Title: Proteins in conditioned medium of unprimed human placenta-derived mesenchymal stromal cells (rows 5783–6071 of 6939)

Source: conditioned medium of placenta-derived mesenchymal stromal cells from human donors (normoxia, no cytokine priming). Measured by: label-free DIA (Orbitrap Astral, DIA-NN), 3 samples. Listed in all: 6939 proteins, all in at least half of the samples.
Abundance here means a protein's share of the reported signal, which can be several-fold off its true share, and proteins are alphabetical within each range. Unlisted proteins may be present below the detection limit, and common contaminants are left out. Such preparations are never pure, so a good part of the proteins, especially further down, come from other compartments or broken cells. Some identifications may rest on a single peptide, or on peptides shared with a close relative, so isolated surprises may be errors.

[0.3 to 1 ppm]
{"gene name": "ABAT", "protein": "4-aminobutyrate aminotransferase, mitochondrial"}
{"gene name": "ABCA8", "protein": "ABC-type organic anion transporter ABCA8"}
{"gene name": "ABCB10", "protein": "ATP-binding cassette sub-family B member 10, mitochondrial"}
{"gene name": "ABCB8", "protein": "Mitochondrial potassium channel ATP-binding subunit"}
{"gene name": "ABLIM3", "protein": "Actin-binding LIM protein 3"}
{"gene name": "ACOT8", "protein": "Acyl-coenzyme A thioesterase 8"}
{"gene name": "ADAMTSL2", "protein": "ADAMTS-like protein 2"}
{"gene name": "ADO", "protein": "2-aminoethanethiol dioxygenase"}
{"gene name": "AGPAT5", "protein": "1-acyl-sn-glycerol-3-phosphate acyltransferase epsilon"}
{"gene name": "AHCTF1", "protein": "Protein ELYS"}
{"gene name": "AKAP10", "protein": "A-kinase anchor protein 10, mitochondrial"}
{"gene name": "ALKBH5", "protein": "RNA demethylase ALKBH5"}
{"gene name": "AMFR", "protein": "E3 ubiquitin-protein ligase AMFR"}
{"gene name": "ANGEL2", "protein": "Protein angel homolog 2"}
{"gene name": "AP4B1", "protein": "AP-4 complex subunit beta-1"}
{"gene name": "ATG4C", "protein": "Cysteine protease ATG4C"}
{"gene name": "ATP10D", "protein": "Phospholipid-transporting ATPase VD"}
{"gene name": "ATP9B", "protein": "Probable phospholipid-transporting ATPase IIB"}
{"gene name": "AVP", "protein": "Vasopressin-neurophysin 2-copeptin"}
{"gene name": "BBS9", "protein": "Protein PTHB1"}
{"gene name": "BCKDHB", "protein": "2-oxoisovalerate dehydrogenase subunit beta, mitochondrial"}
{"gene name": "BOC", "protein": "Brother of CDO"}
{"gene name": "BORCS6", "protein": "BLOC-1-related complex subunit 6"}
{"gene name": "BORCS7", "protein": "BLOC-1-related complex subunit 7"}
{"gene name": "BRAP", "protein": "BRCA1-associated protein"}
{"gene name": "BRD2", "protein": "Bromodomain-containing protein 2"}
{"gene name": "CACNB3", "protein": "Voltage-dependent L-type calcium channel subunit beta-3"}
{"gene name": "CARD9", "protein": "Caspase recruitment domain-containing protein 9"}
{"gene name": "CCDC60", "protein": "Coiled-coil domain-containing protein 60"}
{"gene name": "CCDC90B", "protein": "Coiled-coil domain-containing protein 90B, mitochondrial"}
{"gene name": "CDK9", "protein": "Cyclin-dependent kinase 9"}
{"gene name": "CDKAL1", "protein": "Threonylcarbamoyladenosine tRNA methylthiotransferase"}
{"gene name": "CDKN1A", "protein": "Cyclin-dependent kinase inhibitor 1"}
{"gene name": "CHAF1B", "protein": "Chromatin assembly factor 1 subunit B"}
{"gene name": "CHCHD6", "protein": "MICOS complex subunit MIC25"}
{"gene name": "CHMP6", "protein": "Charged multivesicular body protein 6"}
{"gene name": "CHST1", "protein": "Carbohydrate sulfotransferase 1"}
{"gene name": "CHST10", "protein": "Carbohydrate sulfotransferase 10"}
{"gene name": "CLCC1", "protein": "Chloride channel CLIC-like protein 1"}
{"gene name": "CLEC16A", "protein": "Protein CLEC16A"}
{"gene name": "CNOT11", "protein": "CCR4-NOT transcription complex subunit 11"}
{"gene name": "CNOT2", "protein": "CCR4-NOT transcription complex subunit 2"}
{"gene name": "COA4", "protein": "Cytochrome c oxidase assembly factor 4 homolog, mitochondrial"}
{"gene name": "COA7", "protein": "Cytochrome c oxidase assembly factor 7"}
{"gene name": "COBLL1", "protein": "Cordon-bleu protein-like 1"}
{"gene name": "COL8A2", "protein": "Collagen alpha-2(VIII) chain"}
{"gene name": "CPED1", "protein": "Cadherin-like and PC-esterase domain-containing protein 1"}
{"gene name": "CPNE8", "protein": "Copine-8"}
{"gene name": "CREBBP", "protein": "CREB-binding protein"}
{"gene name": "CRELD1", "protein": "Protein disulfide isomerase CRELD1"}
{"gene name": "CRYBG1", "protein": "Beta/gamma crystallin domain-containing protein 1"}
{"gene name": "CSNK1E", "protein": "Casein kinase I isoform epsilon"}
{"gene name": "CSNK1G3", "protein": "Casein kinase I isoform gamma-3"}
{"gene name": "CWC22", "protein": "Pre-mRNA-splicing factor CWC22 homolog"}
{"gene name": "CXADR", "protein": "Coxsackievirus and adenovirus receptor"}
{"gene name": "DAB2IP", "protein": "Disabled homolog 2-interacting protein"}
{"gene name": "DAGLB", "protein": "Diacylglycerol lipase-beta"}
{"gene name": "DBR1", "protein": "Lariat debranching enzyme"}
{"gene name": "DCLK1", "protein": "Serine/threonine-protein kinase DCLK1"}
{"gene name": "DCP1B", "protein": "mRNA-decapping enzyme 1B"}
{"gene name": "DDX10", "protein": "Probable ATP-dependent RNA helicase DDX10"}
{"gene name": "DENND2B", "protein": "DENN domain-containing protein 2B"}
{"gene name": "DEPTOR", "protein": "DEP domain-containing mTOR-interacting protein"}
{"gene name": "DGKQ", "protein": "Diacylglycerol kinase theta"}
{"gene name": "DHODH", "protein": "Dihydroorotate dehydrogenase (quinone), mitochondrial"}
{"gene name": "DHRSX", "protein": "Polyprenol dehydrogenase"}
{"gene name": "DLGAP5", "protein": "Disks large-associated protein 5"}
{"gene name": "DNAJB2", "protein": "DnaJ homolog subfamily B member 2"}
{"gene name": "DNAJC1", "protein": "DnaJ homolog subfamily C member 1"}
{"gene name": "DNAJC16", "protein": "DnaJ homolog subfamily C member 16"}
{"gene name": "DNAJC19", "protein": "Mitochondrial import inner membrane translocase subunit TIM14"}
{"gene name": "DOCK4", "protein": "Dedicator of cytokinesis protein 4"}
{"gene name": "DPH2", "protein": "2-(3-amino-3-carboxypropyl)histidine synthase subunit 2"}
{"gene name": "DPP8", "protein": "Dipeptidyl peptidase 8"}
{"gene name": "E2F3", "protein": "Transcription factor E2F3"}
{"gene name": "EHBP1", "protein": "EH domain-binding protein 1"}
{"gene name": "EHMT1", "protein": "Histone-lysine N-methyltransferase EHMT1"}
{"gene name": "ENC1", "protein": "Ectoderm-neural cortex protein 1"}
{"gene name": "FARS2", "protein": "Phenylalanine--tRNA ligase, mitochondrial"}
{"gene name": "FASTKD5", "protein": "FAST kinase domain-containing protein 5, mitochondrial"}
{"gene name": "FBXL15", "protein": "F-box/LRR-repeat protein 15"}
{"gene name": "FBXW8", "protein": "F-box/WD repeat-containing protein 8"}
{"gene name": "FGGY", "protein": "FGGY carbohydrate kinase domain-containing protein"}
{"gene name": "FIBP", "protein": "Acidic fibroblast growth factor intracellular-binding protein"}
{"gene name": "FLT4", "protein": "Vascular endothelial growth factor receptor 3"}
{"gene name": "FLYWCH2", "protein": "FLYWCH family member 2"}
{"gene name": "FPGS", "protein": "Folylpolyglutamate synthase, mitochondrial"}
{"gene name": "FTSJ1", "protein": "tRNA (cytidine(32)/guanosine(34)-2'-O)-methyltransferase"}
{"gene name": "GABARAP", "protein": "Gamma-aminobutyric acid receptor-associated protein"}
{"gene name": "GABPB1", "protein": "GA-binding protein subunit beta-1"}
{"gene name": "GATAD2A", "protein": "Transcriptional repressor p66-alpha"}
{"gene name": "GCFC2", "protein": "Intron Large complex component GCFC2"}
{"gene name": "GDF5", "protein": "Growth/differentiation factor 5"}
{"gene name": "GDPGP1", "protein": "GDP-D-glucose phosphorylase 1"}
{"gene name": "GEMIN6", "protein": "Gem-associated protein 6"}
{"gene name": "GGCX", "protein": "Vitamin K-dependent gamma-carboxylase"}
{"gene name": "GHDC", "protein": "GH3 domain-containing protein"}
{"gene name": "GPR68", "protein": "G-protein coupled receptor 68"}
{"gene name": "HACE1", "protein": "E3 ubiquitin-protein ligase HACE1"}
{"gene name": "HDAC6", "protein": "Protein deacetylase HDAC6"}
{"gene name": "HECTD4", "protein": "Probable E3 ubiquitin-protein ligase HECTD4"}
{"gene name": "HELZ", "protein": "Probable helicase with zinc finger domain"}
{"gene name": "HEMK2", "protein": "Methyltransferase HEMK2"}
{"gene name": "HERC1", "protein": "Probable E3 ubiquitin-protein ligase HERC1"}
{"gene name": "HLCS", "protein": "Biotin--protein ligase"}
{"gene name": "HMCN2", "protein": "Hemicentin-2"}
{"gene name": "HPDL", "protein": "4-hydroxyphenylpyruvate dioxygenase-like protein"}
{"gene name": "HS3ST3B1", "protein": "Heparan sulfate glucosamine 3-O-sulfotransferase 3B1"}
{"gene name": "HSPA4L", "protein": "Heat shock 70 kDa protein 4L"}
{"gene name": "ICAM5", "protein": "Intercellular adhesion molecule 5"}
{"gene name": "IFIH1", "protein": "Interferon-induced helicase C domain-containing protein 1"}
{"gene name": "IFT70A", "protein": "Intraflagellar transport protein 70A"}
{"gene name": "INTS10", "protein": "Integrator complex subunit 10"}
{"gene name": "INTS11", "protein": "Integrator complex subunit 11"}
{"gene name": "IRF2BP2", "protein": "Interferon regulatory factor 2-binding protein 2"}
{"gene name": "JAK2", "protein": "Tyrosine-protein kinase JAK2"}
{"gene name": "JAM2", "protein": "Junctional adhesion molecule B"}
{"gene name": "KBTBD2", "protein": "Kelch repeat and BTB domain-containing protein 2"}
{"gene name": "KBTBD8", "protein": "Kelch repeat and BTB domain-containing protein 8"}
{"gene name": "KCTD10", "protein": "BTB/POZ domain-containing adapter for CUL3-mediated RhoA degradation protein 3"}
{"gene name": "KCTD5", "protein": "BTB/POZ domain-containing protein KCTD5"}
{"gene name": "KDM5C", "protein": "Lysine-specific demethylase 5C"}
{"gene name": "KIF1B", "protein": "Kinesin-like protein KIF1B"}
{"gene name": "KIF1C", "protein": "Kinesin-like protein KIF1C"}
{"gene name": "KISS1", "protein": "Metastasis-suppressor KiSS-1"}
{"gene name": "KLHL22", "protein": "Kelch-like protein 22"}
{"gene name": "LDB2", "protein": "LIM domain-binding protein 2"}
{"gene name": "LIMS3/LIMS4", "protein": "LIM and senescent cell antigen-like-containing domain protein 3"}
{"gene name": "LMAN2L", "protein": "VIP36-like protein"}
{"gene name": "LPGAT1", "protein": "Acyl-CoA:lysophosphatidylglycerol acyltransferase 1"}
{"gene name": "LRCH4", "protein": "Leucine-rich repeat and calponin homology domain-containing protein 4"}
{"gene name": "LRFN4", "protein": "Leucine-rich repeat and fibronectin type-III domain-containing protein 4"}
{"gene name": "LRP10", "protein": "Low-density lipoprotein receptor-related protein 10"}
{"gene name": "LSM14B", "protein": "Protein LSM14 homolog B"}
{"gene name": "LYRM7", "protein": "Complex III assembly factor LYRM7"}
{"gene name": "LZTR1", "protein": "Leucine-zipper-like transcriptional regulator 1"}
{"gene name": "MACO1", "protein": "Macoilin"}
{"gene name": "MARK3", "protein": "MAP/microtubule affinity-regulating kinase 3"}
{"gene name": "MAT1A", "protein": "S-adenosylmethionine synthase isoform type-1"}
{"gene name": "MCAT", "protein": "Malonyl-CoA-acyl carrier protein transacylase, mitochondrial"}
{"gene name": "MDC1", "protein": "Mediator of DNA damage checkpoint protein 1"}
{"gene name": "MDN1", "protein": "Midasin"}
{"gene name": "MEX3A", "protein": "RNA-binding protein MEX3A"}
{"gene name": "MFF", "protein": "Mitochondrial fission factor"}
{"gene name": "MIF4GD", "protein": "MIF4G domain-containing protein"}
{"gene name": "MLKL", "protein": "Mixed lineage kinase domain-like protein"}
{"gene name": "MLYCD", "protein": "Malonyl-CoA decarboxylase, mitochondrial"}
{"gene name": "MON1B", "protein": "Vacuolar fusion protein MON1 homolog B"}
{"gene name": "MPV17", "protein": "Mitochondrial inner membrane protein Mpv17"}
{"gene name": "MRM3", "protein": "rRNA methyltransferase 3, mitochondrial"}
{"gene name": "MRPL14", "protein": "Large ribosomal subunit protein uL14m"}
{"gene name": "MRPL16", "protein": "Large ribosomal subunit protein uL16m"}
{"gene name": "MRPL9", "protein": "Large ribosomal subunit protein bL9m"}
{"gene name": "MRPS24", "protein": "Small ribosomal subunit protein uS3m"}
{"gene name": "MRPS30", "protein": "Large ribosomal subunit protein mL65"}
{"gene name": "MSMO1", "protein": "Methylsterol monooxygenase 1"}
{"gene name": "MT-CO3", "protein": "Cytochrome c oxidase subunit 3"}
{"gene name": "MT-ND5", "protein": "NADH-ubiquinone oxidoreductase chain 5"}
{"gene name": "MVK", "protein": "Mevalonate kinase"}
{"gene name": "NAA38", "protein": "N-alpha-acetyltransferase 38, NatC auxiliary subunit"}
{"gene name": "NAB2", "protein": "NGFI-A-binding protein 2"}
{"gene name": "NAT1", "protein": "Arylamine N-acetyltransferase 1"}
{"gene name": "NCK2", "protein": "Cytoplasmic protein NCK2"}
{"gene name": "NCOA7", "protein": "Nuclear receptor coactivator 7"}
{"gene name": "NDN", "protein": "Necdin"}
{"gene name": "NKIRAS2", "protein": "NF-kappa-B inhibitor-interacting Ras-like protein 2"}
{"gene name": "NMES1", "protein": "Normal mucosa of esophagus-specific gene 1 protein"}
{"gene name": "NPDC1", "protein": "Neural proliferation differentiation and control protein 1"}
{"gene name": "NPR3", "protein": "Atrial natriuretic peptide receptor 3"}
{"gene name": "NR2C2AP", "protein": "Nuclear receptor 2C2-associated protein"}
{"gene name": "NSUN5", "protein": "28S rRNA (cytosine-C(5))-methyltransferase"}
{"gene name": "NT5C3B", "protein": "7-methylguanosine phosphate-specific 5'-nucleotidase"}
{"gene name": "NTAQ1", "protein": "Protein N-terminal glutamine amidohydrolase"}
{"gene name": "NUDT15", "protein": "Nucleotide triphosphate diphosphatase NUDT15"}
{"gene name": "NXT1", "protein": "NTF2-related export protein 1"}
{"gene name": "OGFOD3", "protein": "2-oxoglutarate and iron-dependent oxygenase domain-containing protein 3"}
{"gene name": "OIT3", "protein": "Oncoprotein-induced transcript 3 protein"}
{"gene name": "ORC2", "protein": "Origin recognition complex subunit 2"}
{"gene name": "ORC5", "protein": "Origin recognition complex subunit 5"}
{"gene name": "OXSM", "protein": "3-oxoacyl-[acyl-carrier-protein] synthase, mitochondrial"}
{"gene name": "PACC1", "protein": "Proton-activated chloride channel"}
{"gene name": "PAXBP1", "protein": "PAX3- and PAX7-binding protein 1"}
{"gene name": "PAXX", "protein": "Protein PAXX"}
{"gene name": "PBX1", "protein": "Pre-B-cell leukemia transcription factor 1"}
{"gene name": "PBX2", "protein": "Pre-B-cell leukemia transcription factor 2"}
{"gene name": "PCDHGA10", "protein": "Protocadherin gamma-A10"}
{"gene name": "PCDHGC5", "protein": "Protocadherin gamma-C5"}
{"gene name": "PDCD2L", "protein": "Programmed cell death protein 2-like"}
{"gene name": "PEX16", "protein": "Peroxisomal membrane protein PEX16"}
{"gene name": "PEX5", "protein": "Peroxisomal targeting signal 1 receptor"}
{"gene name": "PGAP6", "protein": "Post-GPI attachment to proteins factor 6"}
{"gene name": "PHF21A", "protein": "PHD finger protein 21A"}
{"gene name": "PIP4K2B", "protein": "Phosphatidylinositol 5-phosphate 4-kinase type-2 beta"}
{"gene name": "PIP4P1", "protein": "Type 1 phosphatidylinositol 4,5-bisphosphate 4-phosphatase"}
{"gene name": "PKD2", "protein": "Polycystin-2"}
{"gene name": "PLBD1", "protein": "Phospholipase B-like 1"}
{"gene name": "PLEKHF2", "protein": "Pleckstrin homology domain-containing family F member 2"}
{"gene name": "PNKP", "protein": "Bifunctional polynucleotide phosphatase/kinase"}
{"gene name": "PNPLA8", "protein": "Calcium-independent phospholipase A2-gamma"}
{"gene name": "POLR3F", "protein": "DNA-directed RNA polymerase III subunit RPC6"}
{"gene name": "POU2F1", "protein": "POU domain, class 2, transcription factor 1"}
{"gene name": "PRKD1", "protein": "Serine/threonine-protein kinase D1"}
{"gene name": "PRORP", "protein": "Mitochondrial ribonuclease P catalytic subunit"}
{"gene name": "PRR4", "protein": "Proline-rich protein 4"}
{"gene name": "PSAPL1", "protein": "Proactivator polypeptide-like 1"}
{"gene name": "PTEN", "protein": "Phosphatidylinositol 3,4,5-trisphosphate 3-phosphatase and dual-specificity protein phosphatase PTEN"}
{"gene name": "PTPMT1", "protein": "Phosphatidylglycerophosphatase and protein-tyrosine phosphatase 1"}
{"gene name": "PTPRD", "protein": "Receptor-type tyrosine-protein phosphatase delta"}
{"gene name": "PUM2", "protein": "Pumilio homolog 2"}
{"gene name": "PYGO2", "protein": "Pygopus homolog 2"}
{"gene name": "Q6ZSR9", "protein": "Uncharacterized protein FLJ45252"}
{"gene name": "RASAL2", "protein": "Ras GTPase-activating protein nGAP"}
{"gene name": "RBSN", "protein": "Rabenosyn-5"}
{"gene name": "REEP3", "protein": "Receptor expression-enhancing protein 3"}
{"gene name": "RFK", "protein": "Riboflavin kinase"}
{"gene name": "RMC1", "protein": "Regulator of MON1-CCZ1 complex"}
{"gene name": "RNGTT", "protein": "mRNA-capping enzyme"}
{"gene name": "ROR2", "protein": "Tyrosine-protein kinase transmembrane receptor ROR2"}
{"gene name": "RPP38", "protein": "Ribonuclease P protein subunit p38"}
{"gene name": "RXYLT1", "protein": "Ribitol-5-phosphate xylosyltransferase 1"}
{"gene name": "SCAF1", "protein": "Splicing factor, arginine/serine-rich 19"}
{"gene name": "SCARF2", "protein": "Scavenger receptor class F member 2"}
{"gene name": "SCO2", "protein": "Protein SCO2 homolog, mitochondrial"}
{"gene name": "SEMA3D", "protein": "Semaphorin-3D"}
{"gene name": "SENP3", "protein": "Sentrin-specific protease 3"}
{"gene name": "SHB", "protein": "SH2 domain-containing adapter protein B"}
{"gene name": "SIDT2", "protein": "SID1 transmembrane family member 2"}
{"gene name": "SLC12A6", "protein": "Solute carrier family 12 member 6"}
{"gene name": "SLC12A7", "protein": "Solute carrier family 12 member 7"}
{"gene name": "SLC16A7", "protein": "Monocarboxylate transporter 2"}
{"gene name": "SLC20A2", "protein": "Sodium-dependent phosphate transporter 2"}
{"gene name": "SLC23A2", "protein": "Solute carrier family 23 member 2"}
{"gene name": "SLC35B3", "protein": "Adenosine 3'-phospho 5'-phosphosulfate transporter 2"}
{"gene name": "SLC4A1", "protein": "Band 3 anion transport protein"}
{"gene name": "SMARCA2", "protein": "SWI/SNF-related matrix-associated actin-dependent regulator of chromatin subfamily A member 2"}
{"gene name": "SMG5", "protein": "Nonsense-mediated mRNA decay factor SMG5"}
{"gene name": "SNRNP27", "protein": "U4/U6.U5 small nuclear ribonucleoprotein 27 kDa protein"}
{"gene name": "SNX29", "protein": "Sorting nexin-29"}
{"gene name": "SPATA20", "protein": "Spermatogenesis-associated protein 20"}
{"gene name": "SPP1", "protein": "Osteopontin"}
{"gene name": "SPRY4", "protein": "Protein sprouty homolog 4"}
{"gene name": "SRR", "protein": "Serine racemase"}
{"gene name": "STARD13", "protein": "StAR-related lipid transfer protein 13"}
{"gene name": "STBD1", "protein": "Starch-binding domain-containing protein 1"}
{"gene name": "STRADA", "protein": "STE20-related kinase adapter protein alpha"}
{"gene name": "SUGP2", "protein": "SURP and G-patch domain-containing protein 2"}
{"gene name": "SUOX", "protein": "Sulfite oxidase, mitochondrial"}
{"gene name": "SYDE1", "protein": "Rho GTPase-activating protein SYDE1"}
{"gene name": "TANC2", "protein": "Protein TANC2"}
{"gene name": "TANGO6", "protein": "Transport and Golgi organization protein 6 homolog"}
{"gene name": "TAOK2", "protein": "Serine/threonine-protein kinase TAO2"}
{"gene name": "TBCEL", "protein": "Tubulin-specific chaperone cofactor E-like protein"}
{"gene name": "TDRD7", "protein": "Tudor domain-containing protein 7"}
{"gene name": "TECPR2", "protein": "Tectonin beta-propeller repeat-containing protein 2"}
{"gene name": "TEX14", "protein": "Inactive serine/threonine-protein kinase TEX14"}
{"gene name": "TEX2", "protein": "Testis-expressed protein 2"}
{"gene name": "TIMM23", "protein": "Mitochondrial import inner membrane translocase subunit Tim23"}
{"gene name": "TLCD3A", "protein": "TLC domain-containing protein 3A"}
{"gene name": "TMBIM1", "protein": "Protein lifeguard 3"}
{"gene name": "TMEM209", "protein": "Transmembrane protein 209"}
{"gene name": "TMEM41A", "protein": "Transmembrane protein 41A"}
{"gene name": "TNFRSF10D", "protein": "Tumor necrosis factor receptor superfamily member 10D"}
{"gene name": "TOP2A", "protein": "DNA topoisomerase 2-alpha"}
{"gene name": "TPK1", "protein": "Thiamine pyrophosphokinase 1"}
{"gene name": "TRAFD1", "protein": "TRAF-type zinc finger domain-containing protein 1"}
{"gene name": "TRIL", "protein": "TLR4 interactor with leucine rich repeats"}
{"gene name": "TRIM65", "protein": "E3 ubiquitin-protein ligase TRIM65"}
{"gene name": "TTC28", "protein": "Tetratricopeptide repeat protein 28"}
{"gene name": "TYK2", "protein": "Non-receptor tyrosine-protein kinase TYK2"}
{"gene name": "UBE2B", "protein": "Ubiquitin-conjugating enzyme E2 B"}
{"gene name": "UBE2C", "protein": "Ubiquitin-conjugating enzyme E2 C"}
{"gene name": "UBR3", "protein": "E3 ubiquitin-protein ligase UBR3"}
{"gene name": "UGCG", "protein": "Ceramide glucosyltransferase"}
{"gene name": "VWA8", "protein": "von Willebrand factor A domain-containing protein 8"}
{"gene name": "WDR20", "protein": "WD repeat-containing protein 20"}
{"gene name": "WDR35", "protein": "WD repeat-containing protein 35"}
{"gene name": "WDR54", "protein": "WD repeat-containing protein 54"}
{"gene name": "WDR7", "protein": "WD repeat-containing protein 7"}
{"gene name": "WFIKKN2", "protein": "WAP, Kazal, immunoglobulin, Kunitz and NTR domain-containing protein 2"}
{"gene name": "WWC2", "protein": "Protein WWC2"}
{"gene name": "XIAP", "protein": "E3 ubiquitin-protein ligase XIAP"}
{"gene name": "YIPF6", "protein": "Protein YIPF6"}
{"gene name": "ZC3H18", "protein": "Zinc finger CCCH domain-containing protein 18"}
{"gene name": "ZCCHC8", "protein": "Zinc finger CCHC domain-containing protein 8"}
{"gene name": "ZDHHC17", "protein": "Palmitoyltransferase ZDHHC17"}
{"gene name": "ZFTRAF1", "protein": "Zinc finger TRAF-type-containing protein 1"}
{"gene name": "ZMIZ1", "protein": "Zinc finger MIZ domain-containing protein 1"}
{"gene name": "ZNF638", "protein": "Zinc finger protein 638"}
{"gene name": "ZNFX1", "protein": "NFX1-type zinc finger-containing protein 1"}